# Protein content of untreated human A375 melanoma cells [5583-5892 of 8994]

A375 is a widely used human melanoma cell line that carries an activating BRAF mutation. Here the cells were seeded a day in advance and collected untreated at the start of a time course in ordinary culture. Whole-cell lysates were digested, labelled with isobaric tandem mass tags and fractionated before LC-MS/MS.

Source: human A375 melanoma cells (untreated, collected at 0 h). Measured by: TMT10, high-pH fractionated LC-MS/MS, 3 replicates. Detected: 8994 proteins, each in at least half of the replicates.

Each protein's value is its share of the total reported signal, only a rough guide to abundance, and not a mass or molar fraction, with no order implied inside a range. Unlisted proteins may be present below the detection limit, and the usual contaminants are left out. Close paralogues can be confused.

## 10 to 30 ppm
gene	description
ABLIM3	Actin-binding LIM protein 3
ACAD10	Acyl-CoA dehydrogenase family member 10
ACSS1	Acetyl-coenzyme A synthetase 2-like, mitochondrial
ACYP2	Acylphosphatase-2
ADAM19	Disintegrin and metalloproteinase domain-containing protein 19
ADGRG1	Adhesion G-protein coupled receptor G1
AGO3	Protein argonaute-3
AGPAT1	1-acyl-sn-glycerol-3-phosphate acyltransferase alpha
AKR1C2	Aldo-keto reductase family 1 member C2
ALDH1L2	Mitochondrial 10-formyltetrahydrofolate dehydrogenase
ALMS1	Centrosome-associated protein ALMS1
ANAPC10	Anaphase-promoting complex subunit 10
ANGEL2	Protein angel homolog 2
AP5M1	AP-5 complex subunit mu-1
APOBEC3F	DNA dC->dU-editing enzyme APOBEC-3F
ARHGAP11A	Rho GTPase-activating protein 11A
ARHGAP26	Rho GTPase-activating protein 26
ATG14	Beclin 1-associated autophagy-related key regulator
ATG2A	Autophagy-related protein 2 homolog A
ATP9A	Probable phospholipid-transporting ATPase IIA
ATP9B	Probable phospholipid-transporting ATPase IIB
ATXN3	Ataxin-3
B4GAT1	Beta-1,4-glucuronyltransferase 1
BCAM	Basal cell adhesion molecule
BCL2L1	Bcl-2-like protein 1
BCL7B	B-cell CLL/lymphoma 7 protein family member B
BIN1	Myc box-dependent-interacting protein 1
BLOC1S5	Biogenesis of lysosome-related organelles complex 1 subunit 5
BLTP3A	Bridge-like lipid transfer protein family member 3A
BMP2K	BMP-2-inducible protein kinase
BORCS8	BLOC-1-related complex subunit 8
BRCA2	Breast cancer type 2 susceptibility protein
BRI3BP	BRI3-binding protein
BRPF3	Bromodomain and PHD finger-containing protein 3
BTBD2	BTB/POZ domain-containing protein 2
C15orf40	UPF0235 protein C15orf40
C2orf76	UPF0538 protein C2orf76
C3orf38	Uncharacterized protein C3orf38
CACNA2D2	Voltage-dependent calcium channel subunit alpha-2/delta-2
CADM1	Cell adhesion molecule 1
CCDC174	Coiled-coil domain-containing protein 174
CCNL2	Cyclin-L2
CDAN1	Codanin-1
CDCA3	Cell division cycle-associated protein 3
CDCA5	Sororin
CENPM	Centromere protein M
CEP170B	Centrosomal protein of 170 kDa protein B
CFAP97	Cilia- and flagella-associated protein 97
CKAP2L	Cytoskeleton-associated protein 2-like
CLEC3B	Tetranectin
CLK1	Dual specificity protein kinase CLK1
CLK3	Dual specificity protein kinase CLK3
CNNM4	Metal transporter CNNM4
COL19A1	Collagen alpha-1(XIX) chain
COL6A2	Collagen alpha-2(VI) chain
COMMD6	COMM domain-containing protein 6
COX19	Cytochrome c oxidase assembly protein COX19
CPNE2	Copine-2
CPTP	Ceramide-1-phosphate transfer protein
CREB1	Cyclic AMP-responsive element-binding protein 1
CYTH1	Cytohesin-1
D2HGDH	D-2-hydroxyglutarate dehydrogenase, mitochondrial
DAD1	Dolichyl-diphosphooligosaccharide--protein glycosyltransferase subunit DAD1
DAGLB	Diacylglycerol lipase-beta
DCP2	m7GpppN-mRNA hydrolase
DENND6A	Protein DENND6A
DGKZ	Diacylglycerol kinase zeta
DIP2A	Disco-interacting protein 2 homolog A
DIS3L	DIS3-like exonuclease 1
DKK1	Dickkopf-related protein 1
DOCK6	Dedicator of cytokinesis protein 6
DOP1B	Protein DOP1B
DPP8	Dipeptidyl peptidase 8
DUSP9	Dual specificity protein phosphatase 9
DYM	Dymeclin
DYNC2I2	Cytoplasmic dynein 2 intermediate chain 2
ELOVL1	Very long chain fatty acid elongase 1
EP300	Histone acetyltransferase p300
EPC2	Enhancer of polycomb homolog 2
EPHX2	Bifunctional epoxide hydrolase 2
ESCO1	N-acetyltransferase ESCO1
ESCO2	N-acetyltransferase ESCO2
ESPN	Espin
EXOG	Nuclease EXOG, mitochondrial
FABP6	Gastrotropin
FANCB	Fanconi anemia group B protein
FARS2	Phenylalanine--tRNA ligase, mitochondrial
FBH1	F-box DNA helicase 1
FBXO21	F-box only protein 21
FGFR1OP2	FGFR1 oncogene partner 2
FLVCR1	Choline/ethanolamine transporter FLVCR1
FRAS1	Extracellular matrix organizing protein FRAS1
FRMD4A	FERM domain-containing protein 4A
GDF15	Growth/differentiation factor 15
GEN1	Flap endonuclease GEN homolog 1
GLRX	Glutaredoxin-1
GMIP	GEM-interacting protein
GNB1L	Guanine nucleotide-binding protein subunit beta-like protein 1
GNB4	Guanine nucleotide-binding protein subunit beta-4
GOSR2	Golgi SNAP receptor complex member 2
GSTT2B/GSTT2	Glutathione S-transferase theta-2B
GTF2A1	Transcription initiation factor IIA subunit 1
GTF3A	Transcription factor IIIA
GTPBP2	GTP-binding protein 2
GTPBP6	Putative GTP-binding protein 6
HCFC2	Host cell factor 2
HEATR5A	HEAT repeat-containing protein 5A
HS2ST1	Heparan sulfate 2-O-sulfotransferase 1
HYPK	Huntingtin-interacting protein K
IFIT3	Interferon-induced protein with tetratricopeptide repeats 3
IFT22	Intraflagellar transport protein 22 homolog
IGF2	Insulin-like growth factor 2
IGFBP5	Insulin-like growth factor-binding protein 5
IGSF3	Immunoglobulin superfamily member 3
IMPA2	Inositol monophosphatase 2
INPP1	Inositol polyphosphate 1-phosphatase
INTS15	Integrator complex subunit 15
IPPK	Inositol-pentakisphosphate 2-kinase
ISG15	Ubiquitin-like protein ISG15
ITFG1	T-cell immunomodulatory protein
JAM3	Junctional adhesion molecule C
JPH1	Junctophilin-1
KGD4	Alpha-ketoglutarate dehydrogenase component 4
KLHL42	Kelch-like protein 42
KMT2C	Histone-lysine N-methyltransferase 2C
KRIT1	Krev interaction trapped protein 1
KYAT1	Kynurenine--oxoglutarate transaminase 1
LAMB3	Laminin subunit beta-3
LAMTOR2	Ragulator complex protein LAMTOR2
LDB1	LIM domain-binding protein 1
LENG1	Leukocyte receptor cluster member 1
LGALSL	Galectin-related protein
LIX1L	LIX1-like protein
LPGAT1	Acyl-CoA:lysophosphatidylglycerol acyltransferase 1
LPIN1	Phosphatidate phosphatase LPIN1
LRCH4	Leucine-rich repeat and calponin homology domain-containing protein 4
LSM11	U7 snRNA-associated Sm-like protein LSm11
LSM3	U6 snRNA-associated Sm-like protein LSm3
MAFK	Transcription factor MafK
MAGEA1	Melanoma-associated antigen 1
MAGEA10	Melanoma-associated antigen 10
MAGEA2	Melanoma-associated antigen 2
MAK16	Protein MAK16 homolog
MAPK1IP1L	MAPK-interacting and spindle-stabilizing protein-like
MBIP	MAP3K12-binding inhibitory protein 1
MED25	Mediator of RNA polymerase II transcription subunit 25
MEF2D	Myocyte-specific enhancer factor 2D
MEOX2	Homeobox protein MOX-2
METTL15	12S rRNA N(4)-cytidine methyltransferase METTL15
METTL9	Protein-L-histidine N-pros-methyltransferase
MFGE8	Lactadherin
MIS12	Protein MIS12 homolog
MKKS	Alternative protein MKKS
MLST8	Target of rapamycin complex subunit LST8
MLYCD	Malonyl-CoA decarboxylase, mitochondrial
MPC2	Mitochondrial pyruvate carrier 2
MPDU1	Mannose-P-dolichol utilization defect 1 protein
MRFAP1	MORF4 family-associated protein 1
MRPL32	Large ribosomal subunit protein bL32m
MT-ATP8	ATP synthase F(0) complex subunit 8
MT-CO1	Cytochrome c oxidase subunit 1
MTBP	Mdm2-binding protein
MTERF4	Transcription termination factor 4, mitochondrial
MTFR1	Mitochondrial fission regulator 1
MUL1	Mitochondrial ubiquitin ligase activator of NFKB 1
MX2	Interferon-induced GTP-binding protein Mx2
NANP	N-acylneuraminate-9-phosphatase
NDUFB1	NADH dehydrogenase [ubiquinone] 1 beta subcomplex subunit 1
NEFL	Neurofilament light polypeptide
NFATC3	Nuclear factor of activated T-cells, cytoplasmic 3
NFKBIB	NF-kappa-B inhibitor beta
NMT2	Glycylpeptide N-tetradecanoyltransferase 2
NOL12	Nucleolar protein 12
NOTCH1	Neurogenic locus notch homolog protein 1
NQO2	Ribosyldihydronicotinamide dehydrogenase [quinone]
NRDE2	Nuclear exosome regulator NRDE2
NRP2	Neuropilin-2
OVCA2	Esterase OVCA2
P3H2	Prolyl 3-hydroxylase 2
P3H4	Endoplasmic reticulum protein SC65
PAM	Peptidyl-glycine alpha-amidating monooxygenase
PARD6B	Partitioning defective 6 homolog beta
PARP9	Protein mono-ADP-ribosyltransferase PARP9
PAXIP1	PAX-interacting protein 1
PCGF2	Polycomb group RING finger protein 2
PEX6	Peroxisomal ATPase PEX6
PFDN4	Prefoldin subunit 4
PFKFB4	6-phosphofructo-2-kinase/fructose-2,6-bisphosphatase 4
PHAF1	Phagosome assembly factor 1
PHLDA2	Pleckstrin homology-like domain family A member 2
PHRF1	PHD and RING finger domain-containing protein 1
PIAS2	E3 SUMO-protein ligase PIAS2
PLCD3	1-phosphatidylinositol 4,5-bisphosphate phosphodiesterase delta-3
PLD3	5'-3' exonuclease PLD3
PLXNB3	Plexin-B3
PMS1	PMS1 protein homolog 1
PNKD	Probable thioesterase PNKD
POLR2I	DNA-directed RNA polymerase II subunit RPB9
POU3F2/POU3F3	POU domain, class 3, transcription factor 2
PPOX	Protoporphyrinogen oxidase
PPP1R9A	Neurabin-1
PPRC1	Peroxisome proliferator-activated receptor gamma coactivator-related protein 1
PRKRIP1	PRKR-interacting protein 1
PRUNE1	Exopolyphosphatase PRUNE1
PTER	N-acetyltaurine hydrolase
PTPMT1	Phosphatidylglycerophosphatase and protein-tyrosine phosphatase 1
PTPN6	Tyrosine-protein phosphatase non-receptor type 6
PTPRG	Receptor-type tyrosine-protein phosphatase gamma
PTS	6-pyruvoyl tetrahydrobiopterin synthase
R3HCC1L	Coiled-coil domain-containing protein R3HCC1L
RAB11FIP5	Rab11 family-interacting protein 5
RAB20	Ras-related protein Rab-20
RAB2B	Ras-related protein Rab-2B
RAB38	Ras-related protein Rab-38
RAB8B	Ras-related protein Rab-8B
RABGAP1L	Rab GTPase-activating protein 1-like
RAD17	Cell cycle checkpoint protein RAD17
RALB	Ras-related protein Ral-B
RALBP1	RalA-binding protein 1
RALGPS2	Ras-specific guanine nucleotide-releasing factor RalGPS2
RBMS2	RNA-binding motif, single-stranded-interacting protein 2
RIMKLB	Beta-citrylglutamate synthase B
RIOX1	Ribosomal oxygenase 1
RMI1	RecQ-mediated genome instability protein 1
RNPC3	RNA-binding region-containing protein 3
ROBO1	Roundabout homolog 1
RPGR	X-linked retinitis pigmentosa GTPase regulator
RPS4Y1	Small ribosomal subunit protein eS4, Y isoform 1
RSPRY1	RING finger and SPRY domain-containing protein 1
RTN3	Reticulon-3
RUNDC1	RUN domain-containing protein 1
RUSC2	AP-4 complex accessory subunit RUSC2
SAC3D1	SAC3 domain-containing protein 1
SCFD2	Sec1 family domain-containing protein 2
SCRN3	Secernin-3
SDC1	Syndecan-1
SDSL	Serine dehydratase-like
SEPTIN3	Neuronal-specific septin-3
SEPTIN5	Septin-5
SEPTIN6	Septin-6
SFT2D2	Vesicle transport protein SFT2B
SFXN4	Sideroflexin-4
SIGMAR1	Sigma non-opioid intracellular receptor 1
SIX4	Homeobox protein SIX4
SLC39A6	Zinc transporter ZIP6
SLCO4A1	Solute carrier organic anion transporter family member 4A1
SMARCAL1	SWI/SNF-related matrix-associated actin-dependent regulator of chromatin subfamily A-like protein 1
SMCR8	Guanine nucleotide exchange protein SMCR8
SNAPC1	snRNA-activating protein complex subunit 1
SNAPC3	snRNA-activating protein complex subunit 3
SNX29	Sorting nexin-29
SNX33	Sorting nexin-33
SORL1	Sortilin-related receptor
SP140L	Nuclear body protein SP140-like protein
SPATA2	Spermatogenesis-associated protein 2
SPRY2	Protein sprouty homolog 2
SSBP4/SSBP2	Single-stranded DNA-binding protein 4
STEAP1/STEAP1B	STEAP1 protein
STX2	Syntaxin-2
SULF2	Extracellular sulfatase Sulf-2
SUV39H1	Histone-lysine N-methyltransferase SUV39H1
SYDE1	Rho GTPase-activating protein SYDE1
SYVN1	E3 ubiquitin-protein ligase synoviolin
TAF9B	Transcription initiation factor TFIID subunit 9B
TAP1	Antigen peptide transporter 1
TAPBP	Tapasin
TARBP2	RISC-loading complex subunit TARBP2
TBC1D10A	TBC1 domain family member 10A
TEDC1	Tubulin epsilon and delta complex protein 1
TERF1	Telomeric repeat-binding factor 1
THUMPD2	U6 snRNA (guanine-N(2))-methyltransferase THUMPD2
TIFA	TRAF-interacting protein with FHA domain-containing protein A
TMED1	Transmembrane emp24 domain-containing protein 1
TMEM181	Transmembrane protein 181
TMEM192	Transmembrane protein 192
TMEM245	Transmembrane protein 245
TMEM38B	Trimeric intracellular cation channel type B
TMTC2	Protein O-mannosyl-transferase TMTC2
TNFRSF10A	Tumor necrosis factor receptor superfamily member 10A
TNRC6C	Trinucleotide repeat-containing gene 6C protein
TRAPPC10	Trafficking protein particle complex subunit 10
TRIM21	E3 ubiquitin-protein ligase TRIM21
TRIM41	E3 ubiquitin-protein ligase TRIM41
TSC1	Hamartin
TSEN54	tRNA-splicing endonuclease subunit Sen54
TSPAN6	Tetraspanin-6
TSR3	18S rRNA aminocarboxypropyltransferase
TTC9C	Tetratricopeptide repeat protein 9C
TYW5	tRNA wybutosine-synthesizing protein 5
UBP1	Upstream-binding protein 1
UNC119B	Protein unc-119 homolog B
USF1	Upstream stimulatory factor 1
USP38	Ubiquitin carboxyl-terminal hydrolase 38
VTI1A	Vesicle transport through interaction with t-SNAREs homolog 1A
WDR54	WD repeat-containing protein 54
WDR83	WD repeat domain-containing protein 83
YIPF1	Protein YIPF1
ZBTB4	Zinc finger and BTB domain-containing protein 4
ZCCHC4	rRNA N(6)-adenosine-methyltransferase ZCCHC4
ZDHHC17	Palmitoyltransferase ZDHHC17
ZFAND3	AN1-type zinc finger protein 3
ZHX1	Zinc fingers and homeoboxes protein 1
ZKSCAN1	Zinc finger protein with KRAB and SCAN domains 1
ZMYND11	Zinc finger MYND domain-containing protein 11
ZNF185	Zinc finger protein 185
ZNF277	Zinc finger protein 277
ZNF292	Zinc finger protein 292
ZNF346	Zinc finger protein 346
ZNF557	Zinc finger protein 557
ZNF827	Zinc finger protein 827